# Fjoh_2708 UspA domain protein in Flavobacterium johnsoniae

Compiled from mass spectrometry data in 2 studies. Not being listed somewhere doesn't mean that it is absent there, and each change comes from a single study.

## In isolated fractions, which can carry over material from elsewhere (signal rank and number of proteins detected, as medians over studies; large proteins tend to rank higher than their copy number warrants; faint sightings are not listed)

- cultured cells, membranes  #44 of 1800 (1 study)
- cultured cells, soluble fraction  #120 of 2400 (1 study)
- cultured cells, culture medium  #180 of 1200 (1 study)
- cultured cells, outer membrane  #280 of 1800 (1 study)